SAUSA300_2497 (Aminotransferase), Staphylococcus aureus

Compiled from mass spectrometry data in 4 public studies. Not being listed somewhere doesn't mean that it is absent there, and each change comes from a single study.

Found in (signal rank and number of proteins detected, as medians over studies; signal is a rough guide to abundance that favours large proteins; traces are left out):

cultured cells; rank 1100 of 1700 (2 studies, 1000 to 1300)

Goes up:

6 h vs 3 h of growth — cells of Staphylococcus aureus USA300 LAC grown in TSB — 1.7× (n=4)
16 h vs 3 h of growth — cells of Staphylococcus aureus USA300 LAC grown in TSB — 2.9× (n=4)
growth on bovine serum vs growth on BHI — Staphylococcus aureus JE2 (MRSA) cultures grown on agar — 16× (n=5)

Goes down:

growth in milk vs growth on bovine serum — Staphylococcus aureus JE2 (MRSA) cultures grown on agar — 25× (n=5)

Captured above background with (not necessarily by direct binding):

PL3 probe enrichment vs DMSO, both with Staudinger ligation — probe-labelled proteins enriched from live Staphylococcus aureus USA300 TnpdxS cells — 2.4× (n=3)